CHTOP – Chromatin target of PRMT1 protein in Bos taurus

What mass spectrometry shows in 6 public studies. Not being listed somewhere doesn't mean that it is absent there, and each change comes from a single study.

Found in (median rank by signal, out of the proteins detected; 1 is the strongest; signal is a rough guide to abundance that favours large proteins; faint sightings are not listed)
* myoblasts — #730 of 4800 (1 study)
* anterior pituitary — #1900 of 3800 (1 study)
* rumen epithelium — #2000 of 3000 (1 study)
* granulosa cells — #2400 of 4100 (1 study)
* testis — #3000 of 4400 (1 study)
* kidney — #3200 of 5200 (1 study)